Mus musculus Rhbdf2, Inactive rhomboid protein 2

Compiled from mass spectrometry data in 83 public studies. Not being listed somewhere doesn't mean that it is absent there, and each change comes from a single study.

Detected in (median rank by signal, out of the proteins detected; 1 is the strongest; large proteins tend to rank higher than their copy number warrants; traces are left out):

spinal cord macrophages: no. 1400 of 8400 (1 study)
blood basophils: no. 1400 of 3700 (1 study)
immortalized bone marrow-derived macrophages: no. 1900 of 5100 (1 study)
pancreatic cancer cells: no. 2500 of 7100 (1 study)
mast cells: no. 2700 of 6600 (1 study)
RAW264.7 cells: no. 2900 of 5500 (2 studies, 1800 to 4000)
bone marrow-derived macrophages: no. 3300 of 6400 (4 studies, 2000 to 4400)
testis: no. 4200 of 9600 (2 studies, 3100 to 5300)
J774A.1 cells: no. 3300 of 5900 (1 study)
cultured microglia: no. 3700 of 7000 (1 study)
splenic red pulp macrophages: no. 3600 of 6400 (1 study)
oocytes: no. 3100 of 4700 (2 studies, 2200 to 4000)
glomeruli: no. 4500 of 9700 (1 study)
microglia: no. 4200 of 8500 (2 studies, 3000 to 5500)
E0771 cells: no. 3600 of 6000 (1 study)
B cells: no. 3300 of 5200 (2 studies, 1900 to 4700)
liver sinusoidal endothelial cells: no. 3800 of 6500 (1 study)
colon epithelium (Mus musculus with Citrobacter rodentium): no. 3800 of 6300 (1 study)
glomerulus: no. 3800 of 6300 (3 studies, 2800 to 4100)
N9 microglia: no. 3900 of 6300 (1 study)
preosteoclasts: no. 3700 of 5600 (1 study)
embryonic stem cells: no. 4200 of 7200 (3 studies, 3100 to 4800)
γδT17 cells: no. 3900 of 6100 (1 study)
colon epithelial cells: no. 4500 of 7700 (1 study)
brown adipose tissue: no. 4600 of 7900 (1 study)
femur: no. 4200 of 6200 (1 study)
lung: no. 4400 of 6800 (8 studies, middle half 3200 to 4500)
kidney glomerulus: no. 5000 of 8800 (1 study)
kidney tubules: no. 4400 of 6600 (1 study)
spleen: no. 4800 of 7600 (2 studies, 3600 to 6000)
hepatoma cells: no. 5100 of 8600 (1 study)
subcutaneous adipose tissue: no. 5200 of 8700 (1 study)
visceral adipose tissue: no. 5300 of 8700 (1 study)
dorsal root ganglion: no. 5400 of 8800 (2 studies, 5300 to 5500)
podocytes: no. 5000 of 7400 (1 study)
thoracic aorta: no. 5200 of 7900 (1 study)
kidney: no. 5600 of 8200 (2 studies, 3900 to 7400)
embryonic fibroblasts: no. 6100 of 9000 (1 study)

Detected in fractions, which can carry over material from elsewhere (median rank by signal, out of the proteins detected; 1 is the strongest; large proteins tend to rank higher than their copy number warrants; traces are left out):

dermal microvascular endothelial cells, extracellular vesicles: no. 360 of 3300 (1 study)
M1 myeloid leukemia cells, cell surface: no. 240 of 800 (1 study)
lung, extracellular vesicles: no. 460 of 2600 (1 study)
T-cell blasts, exosomes: no. 750 of 3100 (1 study)
T-cell blasts, T-cell immunological synaptosomes: no. 920 of 3300 (1 study)
brain endothelial cells, extracellular vesicles: no. 1200 of 4900 (1 study)

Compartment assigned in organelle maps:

plasma membrane (UniProt gives endoplasmic reticulum): E14TG2a cells

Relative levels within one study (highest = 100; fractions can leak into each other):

cultured microglia 100, BV-2 cells 20, microglia 1
fractions of 4T1 cells: motile vesicles 100, small extracellular vesicles 90, large extracellular vesicles 70, 2800 g pellet 65, down to blebbisomes 44

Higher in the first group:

splenic CD23+ B cells from mice, purified and stimulated in vitro | TLR9 ligand added vs none, in wild-type B cells stimulated with anti-IgM and anti-CD40 | 2.6x (n=4)
splenic CD23+ B cells from mice, purified and stimulated in vitro | TLR9 ligand added vs none, in Rock1 knockout B cells stimulated with anti-IgM and anti-CD40 | 3x (n=4)
primary CD4+ T cells from mice transduced with an empty vector | CD3/CD28 activation for 24 h vs non-stimulated, empty vector | 1.6x (n=4)
primary CD4+ T cells from mice transduced with an empty vector | CD3/CD28 activation for 48 h vs non-stimulated, empty vector | 2.5x (n=4)
decellularized extracellular matrix of colon from mice | DSS colitis day 10 vs healthy | 1.7x (n=5)
decellularized extracellular matrix of colon from mice | DSS colitis day 80 vs healthy | 1.5x (n=5)
EpCAM+ colonic epithelial cells sorted from distal colon of C57BL/6 mice | wild-type C. rodentium-attached cells (6 dpi) vs uninfected | 1.3x (n=3)
EpCAM+ colonic epithelial cells sorted from distal colon of C57BL/6 mice | CRM12 C. rodentium-attached cells (6 dpi) vs uninfected | 1.3x (n=3)
mouse embryonic fibroblasts and early iPSC colonies during reprogramming with Yamanaka factors | CYLD-deficient vs wild-type, day 3 of reprogramming | 1.9x (n=3)
mouse embryonic fibroblasts and early iPSC colonies during reprogramming with Yamanaka factors | CYLD-deficient vs wild-type, day 4 of reprogramming | 2.2x (n=3)
immortalized adult-derived mouse microglial (IMG) cells | LPS (24 h) vs untreated, in Kdm5b knockout cells | 1.5x (n=3)
macrophages differentiated in culture from mouse Hoxb8 progenitors with M-CSF | LPS (100 ng/ml, 24 h) vs untrained | 2.1x (n=4)
macrophages differentiated in culture from mouse Hoxb8 progenitors with M-CSF | poly(I:C) (10 µg/ml, 24 h) vs untrained | 1.9x (n=4)
oocytes isolated from mouse ovaries | postnatal day 15 vs day 10 | 1.5x (n=6)
murine T cells | hypoxia vs normoxia, wild type | 2.5x (n=4)

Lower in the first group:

CD19+ B cells sorted from lymph nodes of adult C57BL/6 mice | LPS and IL-4 (24 h) vs naive | 2.2x (n=3)
B cells purified from lymph nodes of adult C57BL/6 mice | anti-CD40 + IL-4 (40 h) vs naive | 4x (n=3)
B cells purified from lymph nodes of adult C57BL/6 mice | anti-IgM (40 h) vs naive | 4.9x (n=3)
B cells purified from lymph nodes of adult C57BL/6 mice | anti-IgM + anti-CD40 (40 h) vs naive | quantified only in naive (n=3)
in vitro activated cytotoxic T lymphocytes from mouse, maintained in IL-2 | cycloheximide vs none, during 4.5 h anti-CD3 restimulation, wild type | 2.1x (n=4)
subcutaneous white adipose tissue of male C57BL/6J mice | cold (5 °C) vs thermoneutral (30 °C), 3 weeks | 2.5x (n=5)

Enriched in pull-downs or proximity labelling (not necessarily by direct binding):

streptavidin pull-downs of V5-FZD4-BioID from mouse bEnd.3 brain endothelial cells vs streptavidin pull-downs of GFP-BioID from mouse bEnd.3 brain endothelial cells | FZD4-BioID pull-down vs GFP-BioID pull-down | quantified only in FZD4 bait (n=2)

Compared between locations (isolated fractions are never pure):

Mus musculus nuclear extract | lung vs liver, ZT7 | 2.6x higher (n=3)
Mus musculus T-cell blasts | TIS vs parental cell lysate | quantified only in CD4 TIS (n=3)
Mus musculus T-cell blasts | exosomes vs parental cell lysate | quantified only in CD4 exosomes (n=3)
Mus musculus T-cell blasts | TIS vs parental cell lysate | 67x higher (n=3)
Mus musculus T-cell blasts | exosomes vs parental cell lysate | 32x higher (n=3)

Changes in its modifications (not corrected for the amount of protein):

S113 phosphorylation (Q80WQ6): mouse Ba/F3 pro-B cells expressing JAK2 | EPO vs untreated, wild-type JAK2 | 4.6x higher (n=4)
S113 phosphorylation (Q80WQ6): mouse Ba/F3 pro-B cells expressing JAK2 | ruxolitinib and EPO vs EPO alone, wild-type JAK2 | 2.7x lower (n=4)
S197 phosphorylation (Q80WQ6): mouse Ba/F3 pro-B cells expressing JAK2 V617F | Ybx1 shRNA knockdown vs non-targeting shRNA | 2.5x lower (n=4)
S293 phosphorylation (Q80WQ6): mouse 3T3-L1 adipocytes differentiated in culture | insulin (100 nM, 10 min) vs no insulin, in control cells | 16x higher (n=6)
S293 phosphorylation (Q80WQ6): mouse 3T3-L1 adipocytes differentiated in culture | chronic insulin vs untreated, both insulin-stimulated | 19x lower (n=4)
S293 phosphorylation (Q80WQ6): mouse 3T3-L1 adipocytes differentiated in culture | dexamethasone vs untreated, both insulin-stimulated | 1.7x lower (n=4)
S293 phosphorylation (Q80WQ6): mouse 3T3-L1 adipocytes differentiated in culture | TNF vs untreated, both insulin-stimulated | 1.6x lower (n=4)
S293 phosphorylation (Q80WQ6): mouse 3T3-L1 adipocytes differentiated in culture | antimycin A vs untreated, both insulin-stimulated | 1.9x lower (n=4)
S293 phosphorylation (Q80WQ6): mouse Ba/F3 pro-B cells expressing JAK2 V617F | MEK inhibitor vs DMSO | 5.2x lower (n=4)
S293 phosphorylation (Q80WQ6): mouse Ba/F3 pro-B cells expressing JAK2 V617F | Ybx1 shRNA knockdown vs non-targeting shRNA | 1.9x lower (n=4)
S293 phosphorylation (Q80WQ6): mouse Ba/F3 cells expressing FLT3-ITD with the insertion in the juxtamembrane domain | quizartinib (1.5 h) vs untreated | 2.7x lower (n=4)
S293 phosphorylation (Q80WQ6): mouse Ba/F3 cells expressing FLT3-ITD with the insertion in the juxtamembrane domain | quizartinib (24 h) vs untreated | 3.7x lower (n=4)
S293 phosphorylation (Q80WQ6): mouse embryonic stem cells (E14TG2a) differentiated towards epiblast-like cells | 30 min of epiblast-like cell induction vs untreated | 7.4x higher (n=4)
S293 phosphorylation (Q80WQ6): Erk1-knockout, Erk2-null mouse embryonic stem cells expressing analogue-sensitive Erk2 Q103A and inducible cRAF-ErT2 | 4OHT induction of cRAF-ErT2 (2 h) vs non-induced, both with DMSO | 5.2x higher (n=3)
S293 phosphorylation (Q80WQ6): Erk1-knockout, Erk2-null mouse embryonic stem cells expressing analogue-sensitive Erk2 Q103A and inducible cRAF-ErT2 | 1-NM-PP1 vs DMSO pretreatment, both with 4OHT induction | 4x lower (n=3)
S293 phosphorylation (UID192245): mouse IB10 embryonic stem cells | 1 Gy X-rays vs unirradiated, 4 h after irradiation | 1.6x higher (n=6)
S293 phosphorylation (UID192245): mouse IB10 embryonic stem cells | 0.1 Gy X-rays vs unirradiated, 24 h after irradiation | 2x higher (n=6)
S295 phosphorylation (Q80WQ6): 3T3-L1 adipocytes differentiated in culture from fibroblasts | BCNU and auranofin (2 h) vs untreated, both without insulin | 4.5x higher (n=4)
S295 phosphorylation (Q80WQ6): 3T3-L1 adipocytes differentiated in culture from fibroblasts | BCNU and auranofin (2 h) vs untreated, both stimulated with insulin | 1.9x higher (n=4)
S295 phosphorylation (Q80WQ6): 3T3-L1 adipocytes differentiated in culture from fibroblasts | insulin stimulation vs no insulin, both untreated | 4.8x higher (n=4)
S295 phosphorylation (Q80WQ6): mouse 3T3-L1 adipocytes differentiated in culture | insulin (100 nM, 10 min) vs no insulin, in control cells | 10x higher (n=6)
S295 phosphorylation (Q80WQ6): mouse 3T3-L1 adipocytes differentiated in culture | insulin (100 nM, 10 min) vs no insulin, in TNF-treated cells | 11x higher (n=4)
S295 phosphorylation (Q80WQ6): mouse 3T3-L1 adipocytes differentiated in culture | insulin (100 nM, 10 min) vs no insulin, in MPQ-treated cells | 25x higher (n=4)
S295 phosphorylation (Q80WQ6): mouse 3T3-L1 adipocytes differentiated in culture | chronic insulin vs untreated, both insulin-stimulated | 7.3x lower (n=4); this study has 2 more such comparisons
S295 phosphorylation (Q80WQ6): mouse Ba/F3 pro-B cells expressing JAK2 V617F | MEK inhibitor vs DMSO | 5.6x lower (n=4)
S295 phosphorylation (Q80WQ6): mouse Ba/F3 pro-B cells expressing JAK2 V617F | Ybx1 shRNA knockdown vs non-targeting shRNA | 2.1x lower (n=4)
S295 and/or S298 phosphorylation (Q80WQ6): Erk1-knockout, Erk2-null mouse embryonic stem cells expressing analogue-sensitive Erk2 Q103A and inducible cRAF-ErT2 | 4OHT induction of cRAF-ErT2 (2 h) vs non-induced, both with DMSO | 1.7x higher (n=3)
S295 and/or S298 phosphorylation (Q80WQ6): Erk1-knockout, Erk2-null mouse embryonic stem cells expressing analogue-sensitive Erk2 Q103A and inducible cRAF-ErT2 | 1-NM-PP1 vs DMSO pretreatment, both with 4OHT induction | 1.6x lower (n=3)
S295 and/or S298 phosphorylation (Q80WQ6): quiescent primary lung fibroblasts from mice, grown to confluence in culture | 450 mOsm/l medium vs 350 mOsm/l control, both at 37 °C | 1.6x higher (n=2)
S298 phosphorylation (Q80WQ6): 3T3-L1 adipocytes differentiated in culture from fibroblasts | BCNU and auranofin (2 h) vs untreated, both stimulated with insulin | 1.9x higher (n=4)
S298 phosphorylation (Q80WQ6): mouse 3T3-L1 adipocytes differentiated in culture | insulin (100 nM, 10 min) vs no insulin, in control cells | 17x higher (n=6)
S298 phosphorylation (Q80WQ6): mouse 3T3-L1 adipocytes differentiated in culture | insulin (100 nM, 10 min) vs no insulin, in dexamethasone-treated cells | 13x higher (n=4)
S298 phosphorylation (Q80WQ6): mouse 3T3-L1 adipocytes differentiated in culture | insulin (100 nM, 10 min) vs no insulin, in TNF-treated cells | 12x higher (n=4)
S298 phosphorylation (Q80WQ6): mouse 3T3-L1 adipocytes differentiated in culture | insulin (100 nM, 10 min) vs no insulin, in MPQ-treated cells | 25x higher (n=4); this study has 4 more such comparisons
S298 phosphorylation (Q80WQ6): mouse Ba/F3 pro-B cells expressing JAK2 | ruxolitinib and EPO vs EPO alone, wild-type JAK2 | 1.5x lower (n=4)
S298 phosphorylation (Q80WQ6): mouse Ba/F3 pro-B cells expressing JAK2 V617F | MEK inhibitor vs DMSO | 5.5x lower (n=4)
S298 phosphorylation (Q80WQ6): mouse Ba/F3 pro-B cells expressing JAK2 V617F | Ybx1 shRNA knockdown vs non-targeting shRNA | 2.1x lower (n=4)
S298 phosphorylation (Q80WQ6): ULK1/ULK2 double knockout mouse embryonic fibroblasts | HBSS starvation (1 h) vs fed DMEM, in ULK1-re-expressing cells | 2.1x lower (n=5)
S298 phosphorylation (UID121533): mouse IB10 embryonic stem cells | 0.1 Gy X-rays vs unirradiated, 24 h after irradiation | 1.7x higher (n=6)
S357 phosphorylation (Q80WQ6): mouse 3T3-L1 adipocytes differentiated in culture | insulin (100 nM, 10 min) vs no insulin, in control cells | 3.2x higher (n=6)
S357 phosphorylation (Q80WQ6): mouse 3T3-L1 adipocytes differentiated in culture | insulin (100 nM, 10 min) vs no insulin, in dexamethasone-treated cells | 3.2x higher (n=4)
S357 phosphorylation (Q80WQ6): mouse 3T3-L1 adipocytes differentiated in culture | insulin (100 nM, 10 min) vs no insulin, in MPQ-treated cells | 5.3x higher (n=4)
S357 phosphorylation (Q80WQ6): mouse 3T3-L1 adipocytes differentiated in culture | chronic insulin vs untreated, both insulin-stimulated | 4.6x lower (n=4)
S357 phosphorylation (Q80WQ6): Erk1-knockout, Erk2-null mouse embryonic stem cells expressing analogue-sensitive Erk2 Q103A and inducible cRAF-ErT2 | 4OHT induction of cRAF-ErT2 (2 h) vs non-induced, both with DMSO | 2.1x higher (n=3)
S357 phosphorylation (UID121538): mouse IB10 embryonic stem cells | 0.1 Gy X-rays vs unirradiated, 4 h after irradiation | 1.6x higher (n=6)
S357 phosphorylation (UID121538): mouse IB10 embryonic stem cells | 1 Gy X-rays vs unirradiated, 4 h after irradiation | 2.5x higher (n=6)
S359 phosphorylation (Q80WQ6): 3T3-L1 adipocytes differentiated in culture from fibroblasts | insulin stimulation vs no insulin, both untreated | 2.4x higher (n=4)
S359 phosphorylation (Q80WQ6): mouse Ba/F3 pro-B cells expressing JAK2 | ruxolitinib and EPO vs EPO alone, wild-type JAK2 | 3.6x lower (n=4)
S360 phosphorylation (Q80WQ6): mouse Ba/F3 pro-B cells expressing JAK2 | JAK2 V617F vs wild-type JAK2, both untreated | 1.7x higher (n=4)
S360 phosphorylation (Q80WQ6): mouse Ba/F3 pro-B cells expressing JAK2 | ruxolitinib and EPO vs EPO alone, wild-type JAK2 | 2.1x lower (n=4)
S360 phosphorylation (Q80WQ6): mouse embryonic stem cells (E14TG2a) differentiated towards epiblast-like cells | 30 min of epiblast-like cell induction vs untreated | quantified only in 30 min (n=4)
S360 phosphorylation (UID121540): mouse IB10 embryonic stem cells | 1 Gy X-rays vs unirradiated, 4 h after irradiation | 2.5x higher (n=6)
S58 phosphorylation (Q80WQ6): mouse Ba/F3 pro-B cells expressing JAK2 | ruxolitinib and EPO vs EPO alone, wild-type JAK2 | 2.6x lower (n=4)
S60 phosphorylation (Q80WQ6): mouse 3T3-L1 adipocytes differentiated in culture | TNF vs untreated, both insulin-stimulated | 2.2x higher (n=4)
S60 phosphorylation (Q80WQ6): mouse 3T3-L1 adipocytes differentiated in culture | antimycin A vs untreated, both insulin-stimulated | 1.7x lower (n=4)
S60 phosphorylation (Q80WQ6): mouse 3T3-L1 adipocytes differentiated in culture | dexamethasone vs untreated, both unstimulated | 2x higher (n=4)
S60 phosphorylation (Q80WQ6): mouse 3T3-L1 adipocytes differentiated in culture | TNF vs untreated, both unstimulated | 2x higher (n=4)
S60 phosphorylation (Q80WQ6): mouse 3T3-L1 adipocytes differentiated in culture | antimycin A vs untreated, both unstimulated | 1.6x lower (n=4)
S60 phosphorylation (Q80WQ6): mouse Ba/F3 pro-B cells expressing JAK2 | JAK2 V617F vs wild-type JAK2, both untreated | 10x lower (n=4)
S60 phosphorylation (Q80WQ6): mouse Ba/F3 pro-B cells expressing JAK2 | EPO vs untreated, wild-type JAK2 | 1.8x higher (n=4)
S60 phosphorylation (Q80WQ6): mouse Ba/F3 pro-B cells expressing JAK2 | ruxolitinib and EPO vs EPO alone, wild-type JAK2 | 20x lower (n=4)
S60 phosphorylation (Q80WQ6): mouse Ba/F3 pro-B cells expressing JAK2 V617F | MEK inhibitor vs DMSO | 3.1x lower (n=4)
S60 phosphorylation (Q80WQ6): mouse Ba/F3 pro-B cells expressing JAK2 V617F | Ybx1 shRNA knockdown vs non-targeting shRNA | 1.6x lower (n=4)
S60 phosphorylation (Q80WQ6): mouse embryonic stem cells grown in SILAC medium | etoposide (0.5 µM, 4 h) vs untreated | 3.9x higher (n=2)
S60 phosphorylation (Q80WQ6): Erk1-knockout, Erk2-null mouse embryonic stem cells expressing analogue-sensitive Erk2 Q103A and inducible cRAF-ErT2 | 4OHT induction of cRAF-ErT2 (2 h) vs non-induced, both with DMSO | 3.2x higher (n=3)
S60 phosphorylation (Q80WQ6): Erk1-knockout, Erk2-null mouse embryonic stem cells expressing analogue-sensitive Erk2 Q103A and inducible cRAF-ErT2 | 1-NM-PP1 vs DMSO pretreatment, both with 4OHT induction | 1.5x lower (n=3)
S60 phosphorylation (Q80WQ6): mouse NMuMG mammary epithelial cells stably expressing the indicated construct | Fgfr2 lacking exon 18 overexpression vs GFP | 1.7x higher (n=4)
S83 phosphorylation (Q80WQ6): mouse 3T3-L1 adipocytes differentiated in culture | TNF vs untreated, both insulin-stimulated | 2.1x higher (n=4)
S83 phosphorylation (Q80WQ6): mouse 3T3-L1 adipocytes differentiated in culture | TNF vs untreated, both unstimulated | 1.9x higher (n=4)
S83 phosphorylation (Q80WQ6): mouse Ba/F3 pro-B cells expressing JAK2 | EPO vs untreated, wild-type JAK2 | 3.3x higher (n=4)
S83 phosphorylation (Q80WQ6): mouse Ba/F3 pro-B cells expressing JAK2 | ruxolitinib and EPO vs EPO alone, wild-type JAK2 | 4.4x lower (n=4)
S83 phosphorylation (Q80WQ6): ULK1/ULK2 double knockout mouse embryonic fibroblasts | HBSS starvation (1 h) vs fed DMEM, in ULK1-re-expressing cells | 1.5x higher (n=5)
S83 phosphorylation (Q80WQ6): Erk1-knockout, Erk2-null mouse embryonic stem cells expressing analogue-sensitive Erk2 Q103A and inducible cRAF-ErT2 | 4OHT induction of cRAF-ErT2 (2 h) vs non-induced, both with DMSO | 5.2x higher (n=3)
S83 phosphorylation (Q80WQ6): Erk1-knockout, Erk2-null mouse embryonic stem cells expressing analogue-sensitive Erk2 Q103A and inducible cRAF-ErT2 | 1-NM-PP1 vs DMSO pretreatment, both with 4OHT induction | 1.8x lower (n=3)
S85 phosphorylation (Q80WQ6): quiescent primary lung fibroblasts from mice, grown to confluence in culture | 32 °C vs 37 °C, both in 350 mOsm/l medium | 1.7x lower (n=2)
S87 phosphorylation (Q80WQ6): mouse Ba/F3 pro-B cells expressing JAK2 | ruxolitinib and EPO vs EPO alone, wild-type JAK2 | 1.9x lower (n=4)
Y199 phosphotyrosine (Q80WQ6): mouse NMuMG mammary epithelial cells stably expressing the indicated construct | Fgfr2 lacking exon 18 vs full-length Fgfr2 | 38x lower (n=3)